Cerebrospinal fluid proteome of a mouse with DSS-induced colitis

Cerebrospinal fluid was collected from a single male C57BL/6N mouse given 2.5% dextran sodium sulphate (DSS) in its drinking water for five days, followed by three days of plain water. DSS damages the colonic epithelium and causes an acute, painful colitis that models inflammatory bowel disease. Before digestion, the fluid was processed with a paramagnetic bead kit that compresses the wide concentration range of body-fluid proteins, so the most abundant plasma proteins are less dominant than in untreated fluid.

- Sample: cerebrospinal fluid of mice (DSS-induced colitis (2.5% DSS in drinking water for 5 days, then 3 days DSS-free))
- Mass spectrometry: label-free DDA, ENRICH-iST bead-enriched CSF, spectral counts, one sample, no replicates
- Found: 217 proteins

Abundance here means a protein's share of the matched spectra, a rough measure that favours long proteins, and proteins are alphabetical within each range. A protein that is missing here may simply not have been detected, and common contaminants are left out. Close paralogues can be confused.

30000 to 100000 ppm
- C3 Complement C3 [P01027]
- Cst3 Cystatin-C [P21460]
- Enpp2 Autotaxin [Q9R1E6]
- Hpx Hemopexin [Q91X72]

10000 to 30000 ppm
- A2m Alpha-2-macroglobulin-P [Q6GQT1]
- Alb Albumin [P07724]
- Aplp1 Amyloid beta precursor like protein 1 [Q03157]
- Apoe Apolipoprotein E [P08226]
- App Amyloid-beta precursor protein [P12023]
- C4b Complement C4-B [P01029]
- Clu Clusterin [Q06890]
- Cp Ceruloplasmin [Q61147]
- Fn1 Fibronectin [P11276]
- Gsn Gelsolin [P13020]
- Hp Haptoglobin [Q61646]
- Mug1 Murinoglobulin-1 [P28665]
- Serpina1e Alpha-1-antitrypsin 1-5 [Q00898]
- Serpina3k Serine protease inhibitor A3K [P07759]
- Serpina3n Serine protease inhibitor A3N [Q91WP6]
- Serping1 Plasma protease C1 inhibitor [P97290]
- Sparcl1 SPARC-like protein 1 [P70663]
- Tf Serotransferrin [Q921I1]
- Ttr Transthyretin [P07309]

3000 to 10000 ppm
- Agt Angiotensinogen [P11859]
- Ahsg Alpha-2-HS-glycoprotein [P29699]
- Aplp2 Amyloid beta precursor like protein 2 [Q06335]
- Apoa1 Apolipoprotein A-I [Q00623]
- Apoa4 Apolipoprotein A-IV [P06728]
- Atp6ap1 V-type proton ATPase subunit S1 [Q9R1Q9]
- B2m Beta-2-microglobulin [P01887]
- Bcan Brevican core protein [Q61361]
- Cdh2 Cadherin-2 [P15116]
- Cfb Complement factor B [P04186]
- Cfh Complement factor H [P06909]
- Chga Chromogranin-A [P26339]
- Chgb Secretogranin-1 [P16014]
- Chl1 Neural cell adhesion molecule L1-like protein [P70232]
- Clstn1 Calsyntenin-1 [Q9EPL2]
- Cntn1 Contactin-1 [P12960]
- Col1a1 Collagen alpha-1(I) chain [P11087]
- Cpe Carboxypeptidase E [Q00493]
- Ctsb Cathepsin B [P10605]
- Ctsl Procathepsin L [P06797]
- Ctss Cathepsin S [O70370]
- F5 Coagulation factor V [O88783]
- Fga Fibrinogen alpha chain [E9PV24]
- Fgb Fibrinogen beta chain [Q8K0E8]
- Fgg Fibrinogen gamma chain [Q8VCM7]
- Gc Vitamin D-binding protein [P21614]
- Hexb Beta-hexosaminidase subunit beta [P20060]
- Hrg Histidine-rich glycoprotein [Q9ESB3]
- Itih3 Inter-alpha-trypsin inhibitor heavy chain H3 [Q61704]
- Itih4 Inter alpha-trypsin inhibitor, heavy chain 4 [A6X935]
- Kng1 Kininogen-1 [O08677]
- Lsamp Limbic system-associated membrane protein [Q8BLK3]
- Ncam1 Neural cell adhesion molecule 1 [P13595]
- Nptx1 Neuronal pentraxin-1 [Q62443]
- Nrcam Neuronal cell adhesion molecule [Q810U4]
- Nrxn3 Neurexin-3 [Q6P9K9]
- Nucb1 Nucleobindin-1 [Q02819]
- Pkm Pyruvate kinase PKM [P52480]
- Pla2g7 Platelet-activating factor acetylhydrolase [Q60963]
- Plg Plasminogen [P20918]
- Ptgds Prostaglandin-H2 D-isomerase [O09114]
- Pzp Pregnancy zone protein [Q61838]
- Qsox1 Sulfhydryl oxidase 1 [Q8BND5]
- Scg3 Secretogranin-3 [P47867]
- Sema7a Semaphorin-7A [Q9QUR8]
- Serpina1a Alpha-1-antitrypsin 1-1 [P07758]
- Serpinc1 Antithrombin-III [P32261]
- Serpinf1 Pigment epithelium-derived factor [P97298]
- Serpinf2 Alpha-2-antiplasmin [Q61247]
- Tcn2 Transcobalamin-2 [O88968]
- Vgf Neurosecretory protein VGF [Q0VGU4]
- Vtn Vitronectin [P29788]

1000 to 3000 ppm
- Actg1 Actin, cytoplasmic 2 [P63260]
- Aldoa Fructose-bisphosphate aldolase A [P05064]
- Apcs Serum amyloid P-component [P12246]
- Apod Apolipoprotein D [P51910]
- Apoh Beta-2-glycoprotein 1 [Q01339]
- Azgp1 Zinc-alpha-2-glycoprotein [Q64726]
- B4gat1 Beta-1,4-glucuronyltransferase 1 [Q8BWP8]
- C2 Complement C2 [P21180]
- C9 Complement component C9 [P06683]
- Cacna2d3 Voltage-dependent calcium channel subunit alpha-2/delta-3 [Q9Z1L5]
- Cant1 Soluble calcium-activated nucleotidase 1 [Q8VCF1]
- Ces1c Carboxylesterase 1C [P23953]
- Chi3l1 Chitinase-3-like protein 1 [Q61362]
- Clec3b Tetranectin [P43025]
- Cntn2 Contactin-2 [Q61330]
- Cntn4 Contactin-4 [Q69Z26]
- Cpb2 Carboxypeptidase B2 [Q9JHH6]
- Cpq Carboxypeptidase Q [Q9WVJ3]
- Crtac1 Cartilage acidic protein 1 [Q8R555]
- Csf1r Macrophage colony-stimulating factor 1 receptor [P09581]
- Ctsd Cathepsin D [P18242]
- Dag1 Dystroglycan 1 [Q62165]
- Dcn Decorin [P28654]
- Enpp5 Ectonucleotide pyrophosphatase/phosphodiesterase family member 5 [Q9EQG7]
- Epdr1 Mammalian ependymin-related protein 1 [Q99M71]
- Extl2 Exostosin-like 2 [Q9ES89]
- Fam3c Protein FAM3C [Q91VU0]
- Fbln1 Fibulin-1 [Q08879]
- Fetub Fetuin-B [Q9QXC1]
- Fgl1 Fibrinogen-like protein 1 [Q71KU9]
- Fstl1 Follistatin-related protein 1 [Q62356]
- Gm2a Ganglioside GM2 activator [Q60648]
- Got1 Aspartate aminotransferase, cytoplasmic [P05201]
- Gpr37 Prosaposin receptor GPR37 [Q9QY42]
- Gpx3 Glutathione peroxidase 3 [P46412]
- Hba-a1 Alpha globin 1 [Q91VB8]
- Hbbt1 Beta-globin [A8DUK2]
- Hspa5 Endoplasmic reticulum chaperone BiP [P20029]
- Hspg2 Basement membrane-specific heparan sulfate proteoglycan core protein [Q05793]
- Igfbp2 Insulin-like growth factor-binding protein 2 [P47877]
- Igfbp3 Insulin-like growth factor-binding protein 3 [P47878]
- Igfbp7 Insulin-like growth factor-binding protein 7 [Q61581]
- Ighg2b Immunoglobulin heavy constant gamma 2B [P01867]
- Igkc Immunoglobulin kappa constant [P01837]
- Inhca Inhibitor of carbonic anhydrase [Q9DBD0]
- Islr Immunoglobulin superfamily containing leucine-rich repeat protein [Q6GU68]
- Itih1 Inter-alpha-trypsin inhibitor heavy chain H1 [Q61702]
- Itih2 Inter-alpha-trypsin inhibitor heavy chain H2 [Q61703]
- Itih5 Inter-alpha-trypsin inhibitor heavy chain H5 [Q8BJD1]
- Lamb2 Laminin subunit beta-2 [Q61292]
- Lamc1 Laminin subunit gamma-1 [P02468]
- Lbp Lipopolysaccharide-binding protein [Q61805]
- Lcn2 Neutrophil gelatinase-associated lipocalin [P11672]
- Lfng Beta-1,3-N-acetylglucosaminyltransferase lunatic fringe [O09010]
- Lrg1 Leucine-rich HEV glycoprotein [Q91XL1]
- Lrrc4b Leucine-rich repeat-containing protein 4B [P0C192]
- Lum Lumican [P51885]
- Lyz2 Lysozyme C-2 [P08905]
- Man1a1 Mannosyl-oligosaccharide 1,2-alpha-mannosidase IA [P45700]
- Man2b1 Lysosomal alpha-mannosidase [O09159]
- Ncam2 Neural cell adhesion molecule 2 [O35136]
- Neo1 Neogenin [P97798]
- Nptxr Neuronal pentraxin receptor [Q99J85]
- Nrxn1 Neurexin-1 [Q9CS84]
- Ntm Neurotrimin [Q99PJ0]
- Ogn Mimecan [Q62000]
- Omg Oligodendrocyte-myelin glycoprotein [Q63912]
- Opcml Opioid binding protein/cell adhesion molecule-like [G5E8G3]
- Orm2 Alpha-1-acid glycoprotein 2 [P07361]
- Pam Peptidyl-glycine alpha-amidating monooxygenase [P97467]
- Pcolce Procollagen C-endopeptidase enhancer 1 [Q61398]
- Pcsk1n ProSAAS [Q9QXV0]
- Plod1 Procollagen-lysine,2-oxoglutarate 5-dioxygenase 1 [Q9R0E2]
- Pltp Phospholipid transfer protein [P55065]
- Prg4 Proteoglycan 4 [Q9JM99]
- Prnp Major prion protein [P04925]
- Psap Prosaposin [Q61207]
- Ptprz1 Receptor-type tyrosine-protein phosphatase zeta [B9EKR1]
- Rbp4 Retinol-binding protein 4 [Q00724]
- Saa1 Serum amyloid A-1 protein [P05366]
- Saa2 Serum amyloid A-2 protein [P05367]
- Scg2 Secretogranin-2 [Q03517]
- Scg5 Neuroendocrine protein 7B2 [P12961]
- Serpina10 Protein Z-dependent protease inhibitor [Q8R121]
- Serpina1d Alpha-1-antitrypsin 1-4 [Q00897]
- Serpina3m Serine protease inhibitor A3M [Q03734]
- Serpind1 Heparin cofactor 2 [P49182]
- Serpini1 Neuroserpin [O35684]
- Sez6l Seizure 6-like protein [Q6P1D5]
- Sez6l2 Seizure 6-like protein 2 [Q4V9Z5]
- Sod3 Extracellular superoxide dismutase [Cu-Zn] [O09164]
- Sparc SPARC [P07214]
- Spp1 Osteopontin [P10923]
- Tgfbi Transforming growth factor-beta-induced protein ig-h3 [P82198]
- U5LP42 Anti-H5N1 hemagglutinin monoclonal anitbody H5M9 heavy chain
- Vwf von Willebrand factor [Q8CIZ8]

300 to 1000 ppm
- Adamts1 A disintegrin and metalloproteinase with thrombospondin motifs 1 [P97857]
- Arhgdia Rho GDP-dissociation inhibitor 1 [Q99PT1]
- Atp1a1 Sodium/potassium-transporting ATPase subunit alpha-1 [Q8VDN2]
- Basp1 Brain acid soluble protein 1 [Q91XV3]
- Cdh13 Cadherin-13 [Q9WTR5]
- Ckb Creatine kinase B-type [Q04447]
- Clstn3 Calsyntenin-3 [Q99JH7]
- Cntnap4 Contactin-associated protein-like 4 [Q99P47]
- Coch Cochlin [Q62507]
- Col1a2 Collagen alpha-2(I) chain [Q01149]
- Ctsa Lysosomal protective protein [P16675]
- Eno1 Alpha-enolase [P17182]
- F2 Prothrombin [P19221]
- Fam20c Extracellular serine/threonine protein kinase FAM20C [Q5MJS3]
- Gas6 Growth arrest-specific protein 6 [Q61592]
- Ggh Gamma-glutamyl hydrolase [Q9Z0L8]
- Gpld1 Phosphatidylinositol-glycan-specific phospholipase D [O70362]
- Gpm6a Neuronal membrane glycoprotein M6-a [P35802]
- H2bc4 Histone H2B type 1-C/E/G [Q6ZWY9]
- Hexa Beta-hexosaminidase subunit alpha [P29416]
- Hspa8 Heat shock cognate 71 kDa protein [P63017]
- Igfbp6 Insulin-like growth factor-binding protein 6 [P47880]
- Kng2 HMW kininogen-II [Q6S9I3]
- Lgals3bp Galectin-3-binding protein [Q07797]
- Mdh1 Malate dehydrogenase, cytoplasmic [P14152]
- Negr1 Neuronal growth regulator 1 [Q80Z24]
- Nell2 Protein kinase C-binding protein NELL2 [Q61220]
- Nid1 Nidogen-1 [P10493]
- Nppc C-type natriuretic peptide [Q61839]
- Penk Proenkephalin-A [P22005]
- Plxdc2 Plexin domain-containing protein 2 [Q9DC11]
- Prdx2 Peroxiredoxin-2 [Q61171]
- Pros1 Vitamin K-dependent protein S [Q08761]
- Prrt3 Proline-rich transmembrane protein 3 [Q6PE13]
- Ptprf Receptor-type tyrosine-protein phosphatase F [A2A8L5]
- Ptprn2 Receptor-type tyrosine-protein phosphatase N2 [P80560]
- Q7M084 Kininogen, LMW
- Reln Reelin [Q60841]
- Rgmb Repulsive guidance molecule B [Q7TQ33]
- Robo1 Roundabout homolog 1 [O89026]
- Selenop Selenoprotein P [P70274]
- Serpina1b Alpha-1-antitrypsin 1-2 [P22599]
- Serpine2 Glia-derived nexin [Q07235]
- Spock2 Testican-2 [Q9ER58]
- Tnfrsf21 Tumor necrosis factor receptor superfamily member 21 [Q9EPU5]
- Vstm2a V-set and transmembrane domain-containing protein 2A [Q8R0A6]

The list combines brain-derived CSF proteins with proteins that come from plasma. The brain-derived ones include cystatin C, autotaxin, transthyretin, prostaglandin D synthase, secretogranins and neuronal adhesion molecules such as contactin-1, NCAM1 and neurexin-3. The plasma-derived ones include albumin, transferrin, complement and protease inhibitors, and the acute-phase serpin Serpina3n ranks near the top. Values are each protein's share of the spectra counted in the sample, not absolute amounts. Because of the bead enrichment, relative amounts differ from those in unprocessed CSF, and the list comes from one animal.